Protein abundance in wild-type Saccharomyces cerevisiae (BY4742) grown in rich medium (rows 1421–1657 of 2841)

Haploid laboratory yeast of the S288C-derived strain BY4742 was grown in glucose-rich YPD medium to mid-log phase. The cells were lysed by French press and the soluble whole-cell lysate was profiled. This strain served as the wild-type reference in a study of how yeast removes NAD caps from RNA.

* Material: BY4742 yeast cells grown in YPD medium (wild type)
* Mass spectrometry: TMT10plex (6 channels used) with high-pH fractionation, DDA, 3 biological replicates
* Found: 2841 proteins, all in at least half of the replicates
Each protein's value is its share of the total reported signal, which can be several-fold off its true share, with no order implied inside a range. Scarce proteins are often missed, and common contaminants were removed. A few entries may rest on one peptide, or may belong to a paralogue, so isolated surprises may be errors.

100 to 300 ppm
Gene name	Protein id	Protein
APE4	P38821	Aspartyl aminopeptidase 4
CHS5	Q12114	Chitin biosynthesis protein CHS5
DAS2	Q12084	Putative uridine kinase DAS2
FAA3	P39002	Long-chain-fatty-acid--CoA ligase 3
GIM5	Q04493	Prefoldin subunit 5
ICL2	Q12031	Mitochondrial 2-methylisocitrate lyase ICL2
MDR1	P53258	GTPase-activating protein GYP2
MNN4	P36044	Mannosyltransferase regulator 4
MOD5	P07884	tRNA dimethylallyltransferase
MRPS35	P53292	Small ribosomal subunit protein mS45
NOP14	Q99207	Nucleolar complex protein 14
NUP57	P48837	Nucleoporin NUP57
PAP2	P53632	Poly(A) RNA polymerase protein 2
RPC82	P32349	DNA-directed RNA polymerase III subunit RPC3
RPL36A	P05745	Large ribosomal subunit protein eL36A
RSC4	Q02206	Chromatin structure-remodeling complex subunit RSC4
SEC18	P18759	Vesicular-fusion protein SEC18
YAT2	P40017	Carnitine O-acetyltransferase YAT2
YCR102C	P25608	Uncharacterized protein YCR102C

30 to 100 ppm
Gene	Protein id	Protein
ABD1	P32783	mRNA cap guanine-N(7) methyltransferase
ADD66	P36040	Proteasome assembly chaperone 2
ADH4	P10127	Alcohol dehydrogenase 4
ADY2	P25613	Accumulation of dyads protein 2
AFG2	P32794	ATPase family gene 2 protein
AGP1	P25376	General amino acid permease AGP1
AIM10	P39965	Probable proline--tRNA ligase, mitochondrial
AIM21	P40563	Altered inheritance of mitochondria protein 21
APA2	P22108	Diadenosine 5',5'''-P1,P4-tetraphosphate phosphorylase 2
ARC18	Q05933	Actin-related protein 2/3 complex subunit 3
ATP17	Q06405	ATP synthase subunit f, mitochondrial
ATP4	P05626	ATP synthase subunit 4, mitochondrial
BCH1	Q05029	Protein BCH1
BET3	P36149	Trafficking protein particle complex subunit BET3
BRE2	P43132	COMPASS component BRE2
BUD16	P39988	Putative pyridoxal kinase BUD16
BUD27	P43573	Bud site selection protein 27
CAB1	Q04430	Pantothenate kinase CAB1
CAB3	P36076	Coenzyme A biosynthesis protein 3
CDC123	Q05791	Translation initiation factor eIF2 assembly protein
CEX1	Q12453	Cytoplasmic export protein 1
CLP1	Q08685	mRNA cleavage and polyadenylation factor CLP1
CNB1	P25296	Calcineurin subunit B
CTR86	P25355	Ataxin-10 homolog
CTS1	P29029	Endochitinase
CWP1	P28319	Cell wall protein CWP1
CYC1	P00044	Cytochrome c isoform 1
DAP2	P18962	Dipeptidyl aminopeptidase B
DBP7	P36120	ATP-dependent RNA helicase DBP7
DCP2	P53550	m7GpppN-mRNA hydrolase
DEG1	P31115	tRNA pseudouridine(38/39) synthase
DFR1	P07807	Dihydrofolate reductase
DOP1	Q03921	Protein DOP1
DRN1	P53255	CWF19-like protein DRN1
ECM10	P39987	Heat shock protein SSC3, mitochondrial
EDC3	P39998	Enhancer of mRNA-decapping protein 3
EFG1	Q3E705	rRNA-processing protein EFG1
EFM3	P47163	Protein-lysine N-methyltransferase EFM3
ENT2	Q05785	Epsin-2
ENT5	Q03769	Epsin-5
EPS1	P40557	ER-retained PMA1-suppressing protein 1
ERG11	P10614	Lanosterol 14-alpha demethylase CYP51
ERG2	P32352	C-8 sterol isomerase ERG2
ERP2	P39704	Protein ERP2
ERV14	P53173	ER-derived vesicles protein ERV14
ERV29	P53337	ER-derived vesicles protein ERV29
EUG1	P32474	Protein disulfide-isomerase EUG1
FAT1	P38225	Very long-chain fatty acid transport protein
FRA1	Q07825	Putative Xaa-Pro aminopeptidase FRA1
GAS3	Q03655	Probable 1,3-beta-glucanosyltransferase GAS3
GCD2	P12754	Translation initiation factor eIF2B subunit delta
GCV3	P39726	Glycine cleavage system H protein, mitochondrial
GIN4	Q12263	Serine/threonine-protein kinase GIN4
GIS2	P53849	Zinc finger protein GIS2
GLO4	Q12320	Hydroxyacylglutathione hydrolase, mitochondrial
GPA2	P10823	Guanine nucleotide-binding protein alpha-2 subunit
GPM3	Q12326	Phosphoglycerate mutase 3
GPN2	Q08726	GPN-loop GTPase 2
GRH1	Q04410	GRASP65 homolog protein 1
GUT1	P32190	Glycerol kinase
HAT2	P39984	Histone acetyltransferase type B subunit 2
HDA1	P53973	Histone deacetylase HDA1
HEM3	P28789	Porphobilinogen deaminase
HEM4	P06174	Uroporphyrinogen-III synthase
HFA1	P32874	Acetyl-CoA carboxylase, mitochondrial
HPM1	P40481	Histidine protein methyltransferase 1
HRR25	P29295	Casein kinase I homolog HRR25
HSE1	P38753	Class E vacuolar protein-sorting machinery protein HSE1
HSL7	P38274	Protein arginine N-methyltransferase HSL7
ICP55	P40051	Intermediate cleaving peptidase 55
IMG1	P25626	Large ribosomal subunit protein bL19m
IMH1	Q06704	Golgin IMH1
IMO32	P53219	Probable alcohol acetyltransferase
IMP3	P32899	U3 small nucleolar ribonucleoprotein protein IMP3
INH1	P01097	F(1)-ATPase inhibitor IF(1), mitochondrial
INM2	Q05533	Inositol monophosphatase 2
IPI1	P38803	Pre-rRNA-processing protein IPI1
IRC22	P40006	Increased recombination centers protein 22
KAP114	P53067	Importin subunit beta-5
KAP95	Q06142	Importin subunit beta-1
KRE5	P22023	Killer toxin-resistance protein 5
LAA1	P39526	AP-1 accessory protein LAA1
LCB4	Q12246	Sphingoid long chain base kinase 4
LEC1	Q06839	PX domain-containing protein LEC1
LEO1	P38439	RNA polymerase-associated protein LEO1
LSB5	P25369	LAS seventeen-binding protein 5
MCA1	Q08601	Metacaspase-1
MCM2	P29469	DNA replication licensing factor MCM2
MCM3	P24279	DNA replication licensing factor MCM3
MCM4	P30665	DNA replication licensing factor MCM4
MCT1	Q12283	Malonyl CoA-acyl carrier protein transacylase, mitochondrial
MET3	P08536	Sulfate adenylyltransferase
MHO1	P47085	MEMO1 family protein MHO1
MHT1	Q12525	Homocysteine S-methyltransferase 1
MKT1	P40850	Post-transcriptional regulator MKT1
MNN1	P39106	Alpha-1,3-mannosyltransferase MNN1
MON2	P48563	Protein MON2
MRPL1	Q04599	Large ribosomal subunit protein uL1m
MRPL22	P53881	Large ribosomal subunit protein uL22m
MRPL25	P23369	Large ribosomal subunit protein mL59
MRPL35	Q06678	Large ribosomal subunit protein mL38
MYO2	P19524	Myosin-2
MYO3	P36006	Myosin-3
NAT5	Q08689	N-alpha-acetyltransferase NAT5
NNR1	P40165	NAD(P)H-hydrate epimerase
NOP10	Q6Q547	H/ACA ribonucleoprotein complex subunit NOP10
NUP159	P40477	Nucleoporin NUP159
OCA1	P50946	Putative tyrosine-protein phosphatase OCA1
OSM1	P21375	Fumarate reductase 2
OST1	P41543	Dolichyl-diphosphooligosaccharide--protein glycosyltransferase subunit 1
PAF1	P38351	RNA polymerase II-associated protein 1
PAM1	P37304	Protein PAM1
PAP1	P29468	Poly(A) polymerase
PDE2	P06776	3',5'-cyclic-nucleotide phosphodiesterase 2
PET10	P36139	Protein PET10
PET123	P17558	Small ribosomal subunit protein mS26
PHO81	P17442	Phosphate system positive regulatory protein PHO81
PHO86	P46956	Inorganic phosphate transporter PHO86
PMR1	P13586	Calcium-transporting ATPase 1
PMT2	P31382	Dolichyl-phosphate-mannose--protein mannosyltransferase 2
PNG1	Q02890	Peptide-N(4)-(N-acetyl-beta-glucosaminyl)asparagine amidase
PNO1	Q99216	Pre-rRNA-processing protein PNO1
POL3	P15436	DNA polymerase delta catalytic subunit
POP5	P28005	Ribonuclease P/MRP protein subunit POP5
POX1	P13711	Acyl-coenzyme A oxidase
PSG1	P36081	PMA1 stabilization in the Golgi protein 1
RBA50	Q04418	RNA polymerase II-associated protein RBA50
REH1	Q06709	Cytoplasmic 60S subunit biogenesis factor REH1
RFC2	P40348	Replication factor C subunit 2
RFC3	P38629	Replication factor C subunit 3
RFC4	P40339	Replication factor C subunit 4
RIB1	P38066	GTP cyclohydrolase-2
RKM2	Q03942	Ribosomal lysine N-methyltransferase 2
RKM4	Q12504	Ribosomal lysine N-methyltransferase 4
RMD9	P53140	RNA-binding protein RMD9, mitochondrial
RNY1	Q02933	Ribonuclease T2-like
RPB11	P38902	DNA-directed RNA polymerase II subunit RPB11
RPB4	P20433	DNA-directed RNA polymerase II subunit RPB4
RPB5	P20434	DNA-directed RNA polymerases I, II, and III subunit RPABC1
RPL17B	P46990	Large ribosomal subunit protein uL22B
RPS26B	P39939	Small ribosomal subunit protein eS26B
RRP15	Q06511	Ribosomal RNA-processing protein 15
RRT14	P40470	Regulator of rDNA transcription protein 14
RSE1	Q04693	Pre-mRNA-splicing factor RSE1
RSN1	Q03516	Uncharacterized protein RSN1
RTR1	P40084	RNA polymerase II subunit B1 CTD phosphatase RTR1
RUP1	Q12242	UBA domain-containing protein RUP1
SAF1	P38352	SCF-associated factor 1
SAP185	P40856	SIT4-associating protein SAP185
SCP1	Q08873	Transgelin
SEH1	P53011	Nucleoporin SEH1
SFH5	P47008	Phosphatidylinositol transfer protein SFH5
SIL1	Q08199	Nucleotide exchange factor SIL1
SIN4	P32259	Mediator of RNA polymerase II transcription subunit 16
SIS2	P36024	Phosphopantothenoylcysteine decarboxylase subunit SIS2
SLY1	P22213	Protein SLY1
SMC3	P47037	Structural maintenance of chromosomes protein 3
SMD1	Q02260	Small nuclear ribonucleoprotein Sm D1
SMD2	Q06217	Small nuclear ribonucleoprotein Sm D2
SNF7	P39929	Vacuolar-sorting protein SNF7
SNQ2	P32568	Protein SNQ2
SNU114	P36048	Pre-mRNA-splicing factor SNU114
SPC72	P39723	Gamma tubulin complex adapter SPC72
SPE4	Q12455	Spermine synthase SPE4
SPF1	P39986	Endoplasmic reticulum transmembrane helix translocase
SPN1	Q06505	Transcription factor SPN1
SPT8	P38915	SAGA complex subunit SPT8
SRP21	P32342	Signal recognition particle subunit SRP21
SSP120	P39931	Protein SSP120
SSQ1	Q05931	Iron-sulfur cluster biogenesis chaperone, mitochondrial
SSS1	P35179	Protein transport protein SSS1
SST2	P11972	Protein SST2
STE20	Q03497	Serine/threonine-protein kinase STE20
STH1	P32597	Nuclear protein STH1/NPS1
STT4	P37297	Phosphatidylinositol 4-kinase STT4
SWC4	P53201	SWR1-complex protein 4
SWI3	P32591	SWI/SNF complex subunit SWI3
SYH1	Q02875	SMY2 homolog 2
SYP1	P25623	Suppressor of yeast profilin deletion
TAF4	P50105	Transcription initiation factor TFIID subunit 4
TFG1	P41895	Transcription initiation factor IIF subunit alpha
THP2	O13539	THO complex subunit THP2
TIM13	P53299	Mitochondrial import inner membrane translocase subunit TIM13
TMA46	Q12000	Translation machinery-associated protein 46
TOH1	P46992	Probable circularly permuted 1,3-beta-glucanase YJL171C
TPK1	P06244	cAMP-dependent protein kinase type 1
TRM13	Q12383	tRNA:m(4)X modification enzyme TRM13
TRX3	P25372	Thioredoxin-3, mitochondrial
TRZ1	P36159	Ribonuclease Z
TSA2	Q04120	Peroxiredoxin TSA2
TSC13	Q99190	Very-long-chain enoyl-CoA reductase
UBC13	P52490	Ubiquitin-conjugating enzyme E2 13
UBX5	Q06682	UBX domain-containing protein 5
URE2	P23202	Transcriptional regulator URE2
UTH1	P36135	Probable secreted beta-glucosidase UTH1
UTP11	P34247	U3 small nucleolar RNA-associated protein 11
UTP30	P36144	Ribosome biogenesis protein UTP30
UTR1	P21373	NAD(+) kinase
VPS29	P38759	Vacuolar protein sorting-associated protein 29
VPS4	P52917	Vacuolar protein sorting-associated protein 4
VTA1	Q06263	Vacuolar protein sorting-associated protein VTA1
YAT1	P80235	Putative mitochondrial carnitine O-acetyltransferase
YCF1	P39109	Metal resistance protein YCF1
YCR016W	P25617	Uncharacterized protein YCR016W
YGL082W	P53155	Uncharacterized protein YGL082W
YGR266W	P53326	Uncharacterized protein YGR266W
YHM2	Q04013	Citrate/oxoglutarate carrier protein
YIH1	P25637	Protein IMPACT homolog
YIP3	P53633	Prenylated Rab acceptor 1
YLL032C	Q07834	KH domain-containing protein YLL032C
YLR413W	Q06689	Cell membrane protein YLR413W
YMR31	P19955	Alpha-ketoglutarate dehydrogenase subunit 4, mitochondrial
YOP1	Q12402	Protein YOP1
YOR238W	Q08634	Uncharacterized protein YOR238W
YPL067C	Q02754	Uncharacterized protein YPL067C
YPT32	P51996	GTP-binding protein YPT32/YPT11
YRB2	P40517	Ran-specific GTPase-activating protein 2
ZNG1	P53729	Zinc-regulated GTPase metalloprotein activator 1